Helicobacter pylori nusA (Transcription termination/antitermination protein NusA) [Q9ZJA6]

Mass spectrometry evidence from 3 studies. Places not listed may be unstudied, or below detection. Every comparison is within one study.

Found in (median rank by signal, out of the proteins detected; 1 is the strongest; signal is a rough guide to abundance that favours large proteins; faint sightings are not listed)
• cultured cells | rank 340 of 1100 (3 studies, 290 to 960)

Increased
• trypsin shaving vs no trypsin, 10 min, unfixed cells — shaving supernatant of live Helicobacter pylori strain J99 cells — 1.7x (n=4)
• trypsin shaving vs no trypsin, 30 min, unfixed cells — shaving supernatant of live Helicobacter pylori strain J99 cells — 2.2x (n=4)
• trypsin shaving vs no trypsin, 30 min, PFA-fixed cells — shaving supernatant of live Helicobacter pylori strain J99 cells — 2x (n=4)